== cirA, KaiC-type circadian clock protein CirA, Haloferax volcanii ==

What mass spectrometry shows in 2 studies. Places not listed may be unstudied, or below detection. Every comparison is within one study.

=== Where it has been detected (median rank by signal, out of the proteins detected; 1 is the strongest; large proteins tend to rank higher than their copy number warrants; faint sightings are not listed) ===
* cultured cells | no. 210 of 2200 (1 study)

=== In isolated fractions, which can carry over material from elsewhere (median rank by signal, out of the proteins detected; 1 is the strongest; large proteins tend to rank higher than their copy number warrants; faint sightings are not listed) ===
* cultured cells, soluble fraction | no. 190 of 2200 (1 study)
* cultured cells, membranes | no. 400 of 2200 (1 study)